# Cricetulus griseus I79_016807 – Acetyl-CoA acetyltransferase, mitochondrial

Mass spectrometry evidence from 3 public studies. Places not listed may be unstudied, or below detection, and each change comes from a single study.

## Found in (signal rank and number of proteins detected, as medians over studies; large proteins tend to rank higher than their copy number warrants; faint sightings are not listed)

- CHO cells | rank 120 of 1100 (1 study)
- V79 cells | rank 520 of 2200 (1 study)

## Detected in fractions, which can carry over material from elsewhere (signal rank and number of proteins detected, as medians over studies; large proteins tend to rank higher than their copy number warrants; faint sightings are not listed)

- CHO cells, subcellular fractions pooled | rank 170 of 4600 (1 study)